**Homo sapiens SUPV3L1 ATP-dependent RNA helicase SUPV3L1, mitochondrial (entries 1 to 217 of 653)**

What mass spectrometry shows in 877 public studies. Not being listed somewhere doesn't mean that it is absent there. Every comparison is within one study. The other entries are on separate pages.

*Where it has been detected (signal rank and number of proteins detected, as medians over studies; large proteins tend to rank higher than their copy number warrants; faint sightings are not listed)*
- D283 Med cells; no. 710 of 9600 (1 study)
- SK-BR-3 cells; no. 720 of 5600 (3 studies, 140 to 3500)
- JJN-3 cells; no. 910 of 8400 (1 study)
- OCI-Ly1 cells; no. 900 of 7900 (1 study)
- TEX cells; no. 830 of 6800 (1 study)
- PSN1 cells; no. 970 of 8900 (1 study)
- oocytes; no. 540 of 1900 (1 study)
- KM12SM cells; no. 1000 of 6700 (1 study)
- pancreatic cancer cells; no. 1000 of 6300 (3 studies, 760 to 2700)
- proximal tubular epithelial cells; no. 1000 of 6400 (1 study)
- KYSE-270 cells; no. 1200 of 8300 (1 study)
- prostate tumor orthograft (Homo sapiens with Mus musculus); no. 730 of 3000 (1 study)
- 143B cells; no. 910 of 4500 (1 study)
- fibroblasts (Homo sapiens with Human betaherpesvirus 5); no. 1100 of 6900 (1 study)
- occipital artery; no. 900 of 4200 (1 study)
- acute myeloid leukemia cells; no. 910 of 4300 (1 study)
- LS180 cells; no. 1400 of 11000 (1 study)
- A549 cells (Homo sapiens with Simian adenovirus Y25 with Severe acute respiratory syndrome coronavirus 2); no. 1100 of 6400 (1 study)
- NCI-H929 cells; no. 1300 of 8500 (1 study)
- 2-cell embryo; no. 1100 of 6100 (1 study)
- RC-K8 cells; no. 1300 of 7800 (1 study)
- OECM-1 cells; no. 1200 of 6700 (1 study)
- MDA-MB-231-LM2 cells; no. 1100 of 5600 (1 study)
- GP2d cells; no. 1200 of 6200 (1 study)
- PC-3 cells; no. 1200 of 6400 (9 studies, middle half 1200 to 1800)
- MIA PaCa-2 cells; no. 1200 of 6100 (9 studies, middle half 1200 to 1800)
- temporal artery; no. 1000 of 4200 (1 study)
- NCI-H660 cells; no. 1500 of 9500 (1 study)
- SNU-C5 cells (Homo sapiens with Escherichia coli); no. 1500 of 9100 (1 study)
- KMS-34 cells; no. 1100 of 4700 (1 study)
- SNU-423 cells; no. 1300 of 6600 (1 study)
- HFFF2 cells (Homo sapiens with Human betaherpesvirus 5); no. 1300 of 6800 (1 study)
- SW1463 cells; no. 1500 of 8600 (1 study)
- KM12 cells; no. 1200 of 5500 (2 studies, 940 to 1500)
- patient-derived tumoroids; no. 1300 of 6600 (1 study)
- mammary xenograft tumor (Homo sapiens with Mus musculus); no. 1500 of 8100 (1 study)
- HCCLM3 cells; no. 1300 of 5800 (1 study)
- PC-3 and PC-3M cells; no. 850 of 2600 (1 study)
- A549 cells (Homo sapiens with Human adenovirus C serotype 5); no. 1300 of 5600 (1 study)
- NALM-6 cells; no. 1500 of 8100 (1 study)
- HL-60 cells; no. 1200 of 5400 (5 studies, 920 to 2500)
- GSC456 glioblastoma stem cells; no. 1400 of 7000 (1 study)
- HaCaT cells (Homo sapiens with Human alphaherpesvirus 1); no. 1300 of 5800 (1 study)
- bladder cancer cell lines; no. 1200 of 4900 (1 study)
- MEG-01 cells; no. 1500 of 7300 (2 studies, 1400 to 1500)
- germinal vesicle oocytes; no. 1300 of 6000 (1 study)
- Flp-In T-REx 293 cells; no. 1600 of 8300 (1 study)
- KM12C cells; no. 1400 of 6800 (1 study)
- heart left ventricle; no. 1100 of 4300 (4 studies, 1000 to 1400)
- white matter; no. 890 of 2600 (1 study)
- differentiated neurons; no. 1000 of 3200 (1 study)
- SNU-C5 cells; no. 1600 of 8000 (1 study)
- Huh7 cells (Homo sapiens with MERS coronavirus); no. 1500 of 6900 (1 study)
- 293T cells (Homo sapiens with Severe acute respiratory syndrome coronavirus 2); no. 1600 of 7600 (1 study)
- A549-hACE2 cells; no. 1600 of 6700 (1 study)
- KM12L4a cells; no. 1400 of 5600 (1 study)
- A549-hACE2 cells (Homo sapiens with Severe acute respiratory syndrome coronavirus 2); no. 1600 of 6700 (1 study)
- HMy2.C1R cells; no. 1700 of 7700 (1 study)
- imBMEP-A cells; no. 1200 of 3500 (1 study)
- Caco-2 cells (Homo sapiens with Severe acute respiratory syndrome coronavirus 2); no. 1400 of 5100 (4 studies, 1300 to 1700)
- iPSC-derived neural cells; no. 1800 of 8300 (1 study)
- HMC3 cells; no. 1800 of 8100 (2 studies)
- ovarian clear cell carcinoma cells; no. 1600 of 6100 (1 study)
- soleus muscle; no. 1400 of 4700 (2 studies, 390 to 2300)
- H460 cells; no. 1400 of 4800 (2 studies, 1300 to 1600)
- Huh7 cells (Homo sapiens with Severe acute respiratory syndrome coronavirus 2); no. 1800 of 7600 (1 study)
- MEL202 R625G-DEG cells; no. 1800 of 7900 (1 study)
- ME-1 cells; no. 1600 of 5800 (1 study)
- SW1710 cells; no. 1000 of 2500 (1 study)
- blastocyst; no. 1600 of 5800 (1 study)
- PLB-985 cells; no. 1600 of 5900 (1 study)
- kidney cortex; no. 1600 of 6200 (1 study)
- RH36 cells; no. 1300 of 4300 (1 study)
- skeletal muscle fibers; no. 950 of 2100 (2 studies, 700 to 1200)
- Kasumi-1 cells; no. 1400 of 4500 (3 studies, 810 to 1500)
- Hep3B2.1-7 cells; no. 1700 of 6600 (1 study)
- cervical squamous cell carcinoma cells; no. 1700 of 6300 (1 study)
- Panc 10.05 cells; no. 1600 of 5500 (1 study)
- H441 cells; no. 1800 of 7600 (3 studies, 1800 to 3000)
- OVSAHO cells; no. 1500 of 5000 (1 study)
- RKO cells; no. 1600 of 5900 (7 studies, 1300 to 1900)
- naive pluripotent stem cells; no. 1400 of 4300 (1 study)
- HEK293T cells (Homo sapiens with Severe acute respiratory syndrome coronavirus 2); no. 1500 of 5200 (1 study)
- UPMM2 cells; no. 1200 of 3000 (1 study)
- Caco-2 cells; no. 1500 of 4900 (6 studies, 1100 to 2400)
- A2780 cells; no. 1800 of 7300 (3 studies, 1400 to 2300)
- N/TERT-1 keratinocytes; no. 1800 of 6900 (1 study)
- iPSC-derived neuronal cells; no. 1900 of 7600 (1 study)
- BE(2)-C cells; no. 1900 of 7400 (1 study)
- HD-MB03 cells; no. 1400 of 4300 (2 studies, 1400 to 1500)
- AsPC-1 cells; no. 1800 of 6700 (1 study)
- 293T cells; no. 1600 of 5400 (2 studies)
- Calu-3 cells; no. 1900 of 7400 (2 studies, 1400 to 2400)
- testis; no. 1700 of 5700 (1 study)
- SK-N-BE(2) cells (Homo sapiens with Human alphaherpesvirus 3); no. 1700 of 5600 (1 study)
- lentoid bodies; no. 2100 of 8700 (1 study)
- renal proximal tubular epithelial cells (Homo sapiens with BK polyomavirus); no. 1900 of 7500 (1 study)
- COR-L24 cells; no. 2100 of 8500 (1 study)
- kidney tubulointerstitium; no. 1800 of 6800 (1 study)
- renal proximal tubular epithelial cells; no. 1900 of 7500 (1 study)
- NB1 cells; no. 2100 of 8300 (2 studies, 1400 to 2700)
- K562 cells; no. 1700 of 6000 (22 studies, middle half 1400 to 2100)
- MM.1S cells; no. 1700 of 5600 (8 studies, middle half 1400 to 2100)
- HaCaT cells; no. 2100 of 8400 (3 studies, 1300 to 3100)
- urothelial cells (Homo sapiens with BK polyomavirus); no. 2000 of 7500 (1 study)
- bone marrow stromal stem cells; no. 1400 of 3700 (1 study)
- T-ALL cells; no. 2000 of 7500 (1 study)
- LNCaP cells; no. 1800 of 6000 (7 studies, 1200 to 2900)
- cancer cell lines; no. 1900 of 6900 (2 studies)
- prostate cancer cells; no. 1900 of 7100 (3 studies, 220 to 2100)
- KG-1 cells; no. 1800 of 6000 (1 study)
- urothelial cells; no. 2000 of 7500 (1 study)
- NUGC-4 cells; no. 1100 of 2300 (1 study)
- SW480 cells; no. 1900 of 6900 (7 studies, 1600 to 3800)
- VL-17A cells; no. 1800 of 6100 (1 study)
- LUHMES cells; no. 1600 of 4700 (2 studies)
- EBC-1 cells; no. 2000 of 7100 (1 study)
- memory T cells; no. 1700 of 5500 (1 study)
- UPMM3 cells; no. 1300 of 3200 (1 study)
- Huh7 cells; no. 2000 of 7400 (9 studies, middle half 1700 to 3000)
- valve interstitial cells; no. 2100 of 7600 (1 study)
- KBM-7 cells; no. 2000 of 7500 (1 study)
- naive T cells; no. 1700 of 5400 (1 study)
- anterior lens capsule; no. 1800 of 5500 (1 study)
- HEK293 Flp-In cells; no. 2200 of 8400 (1 study)
- kidney tubular epithelial cells; no. 2300 of 9200 (1 study)
- mammary epithelial and breast cancer cell lines; no. 1600 of 4300 (1 study)
- MCF10A cells; no. 1900 of 6300 (7 studies, 960 to 2400)
- 1321N1 cells; no. 2500 of 11000 (1 study)
- cultured cancer cells; no. 2200 of 8300 (1 study)
- skin tumor; no. 1900 of 6500 (1 study)
- colorectal cancer organoids; no. 1900 of 6300 (2 studies, 1600 to 2200)
- left ventricle; no. 1700 of 5000 (5 studies, 1400 to 2300)
- Huh7 cells (Homo sapiens with SARS coronavirus); no. 1900 of 6500 (1 study)
- cholangiocytes; no. 2100 of 7500 (1 study)
- NCI-H23 cells; no. 1900 of 6100 (2 studies, 1700 to 2100)
- pluripotent stem cells; no. 1800 of 5600 (1 study)
- T2 cells; no. 1700 of 4700 (1 study)
- Ramos cells; no. 2000 of 6600 (3 studies, 1700 to 3200)
- PEO1 cells; no. 1900 of 6300 (1 study)
- CD4+ T cells; no. 2200 of 7700 (2 studies, 1700 to 2600)
- HEK293 cells; no. 2000 of 6500 (40 studies, middle half 1500 to 2300)
- SF188 cells; no. 1300 of 2800 (1 study)
- Huh1 cells; no. 1900 of 5900 (2 studies, 1500 to 2300)
- T-REx-293 cells; no. 2100 of 7100 (2 studies, 2000 to 2100)
- right ventricle myocardium; no. 1300 of 2600 (1 study)
- SU.86.86 cells; no. 2200 of 7900 (1 study)
- Ewing sarcoma xenograft tumors (Homo sapiens with Mus musculus); no. 1900 of 5600 (1 study)
- neuroepithelial stem cells; no. 1400 of 3200 (1 study)
- K029A cells; no. 2100 of 6600 (1 study)
- VCaP cells; no. 2000 of 6300 (2 studies, 1700 to 2300)
- RD cells; no. 2200 of 7700 (2 studies, 1700 to 2800)
- bone marrow plasma cells; no. 1800 of 4900 (2 studies, 1400 to 2200)
- SW480 and SW620 cells; no. 1500 of 3700 (1 study)
- MKN45 cells; no. 1300 of 2400 (1 study)
- retinal pigment epithelium; no. 2200 of 7100 (1 study)
- B-ALL cells; no. 1100 of 1800 (1 study)
- adrenal medulla; no. 1300 of 2400 (1 study)
- SW620 cells; no. 2100 of 6700 (4 studies, 1200 to 2500)
- QH cells; no. 1500 of 3500 (1 study)
- SK-MEL-28 cells; no. 2700 of 11000 (1 study)
- 22Rv1 cells; no. 2000 of 6000 (5 studies, 1600 to 2900)
- HFFF-TERT fibroblasts (Homo sapiens with Human betaherpesvirus 5); no. 2200 of 7000 (2 studies, 1800 to 2500)
- HEK293T cells; no. 1900 of 5600 (39 studies, middle half 1600 to 2400)
- A549-ACE2 cells (Homo sapiens with Severe acute respiratory syndrome coronavirus 2); no. 2000 of 5700 (3 studies, 1400 to 3000)
- MDA-MB-468 cells; no. 1900 of 5600 (5 studies, 1300 to 2500)
- AMO-1 cells; no. 1900 of 5300 (1 study)
- LM3 cells; no. 1900 of 5300 (1 study)
- U-87 MG cells; no. 1900 of 5200 (4 studies, 1500 to 2300)
- AML cells; no. 2000 of 5800 (4 studies, 850 to 2600)
- OVCAR-8 cells; no. 2100 of 6300 (2 studies, 1800 to 2300)
- OE33 cells; no. 1800 of 4600 (2 studies, 1600 to 1900)
- Calu-3 cells (Homo sapiens with Severe acute respiratory syndrome coronavirus 2); no. 2300 of 7400 (3 studies, 1500 to 2400)
- HepG2 cells; no. 2100 of 6400 (18 studies, middle half 1800 to 2700)
- LS1034 cells; no. 2300 of 7900 (1 study)
- adipocytes; no. 1600 of 3700 (2 studies, 1300 to 1900)
- HT-1080 cells; no. 2400 of 8200 (3 studies, 2000 to 3000)
- A549-ACE2 cells; no. 2000 of 5700 (3 studies, 1500 to 3200)
- SK-N-BE(2) cells; no. 2200 of 6600 (2 studies, 1600 to 2700)
- Jurkat cells; no. 2200 of 6800 (11 studies, middle half 2100 to 2600)
- iPSC-derived cardiac cells; no. 2200 of 6800 (1 study)
- hepatocytes; no. 1900 of 5200 (2 studies, 1700 to 2200)
- A1847 cells; no. 1800 of 4400 (1 study)
- stem cell-derived cerebral organoids; no. 2000 of 5600 (1 study)
- RPMI-8226 cells; no. 2100 of 6200 (2 studies, 1900 to 2300)
- RS4;11 cells; no. 2100 of 5800 (1 study)
- A-498 cells; no. 2300 of 7400 (1 study)
- interventricular septum; no. 2000 of 5400 (1 study)
- BT-549 cells; no. 2300 of 7000 (3 studies, 1600 to 3000)
- JHOC-5 cells; no. 2300 of 6900 (2 studies, 1800 to 2700)
- SiHa cells (Homo sapiens with Human papillomavirus type 16); no. 1700 of 3900 (1 study)
- right atrium; no. 2000 of 5200 (2 studies, 1600 to 2400)
- OV231 cells; no. 2300 of 7200 (1 study)
- HCT116 cells; no. 2100 of 6000 (24 studies, middle half 1800 to 2600)
- CD4+CCR6+ T cells; no. 1900 of 5000 (1 study)
- JeKo-1 cells; no. 2100 of 5500 (1 study)
- HAP1 cells; no. 2300 of 7100 (10 studies, middle half 1800 to 2800)
- OCI-AML3 cells; no. 1800 of 4100 (3 studies, 1700 to 2800)
- peripheral blood AML blasts; no. 2100 of 5500 (1 study)
- U2OS cells; no. 2100 of 5900 (16 studies, middle half 1900 to 2600)
- BLM cells; no. 2400 of 7700 (1 study)
- sperm; no. 2300 of 6800 (2 studies, 2200 to 2400)
- left ventricle myocardium; no. 1500 of 2700 (2 studies, 1300 to 1700)
- heart; no. 1800 of 4300 (2 studies, 1700 to 1900)
- TT cells; no. 2500 of 8100 (1 study)
- MM6 cells; no. 2100 of 5900 (1 study)
- 92-1 cells; no. 1500 of 2900 (1 study)
- peripheral blood mononuclear cells; no. 2200 of 6100 (4 studies, 1900 to 3500)
- bile duct; no. 1900 of 4600 (1 study)
- MCF-7 cells; no. 2300 of 6500 (18 studies, middle half 1800 to 2800)
- SUM159PT cells; no. 2100 of 5600 (5 studies, 1400 to 3000)
- OVCAR-3 cells; no. 2600 of 8700 (2 studies, 2400 to 2800)
- embryonic stem cells; no. 2400 of 7200 (5 studies, 1900 to 2900)
- mobilized peripheral blood CD34+ cells; no. 2600 of 8300 (1 study)
- leukemic stem/progenitor cells; no. 2500 of 7800 (1 study)
- glioblastoma stem cells; no. 1400 of 2500 (1 study)
- A673 cells; no. 2200 of 5900 (2 studies, 1900 to 2500)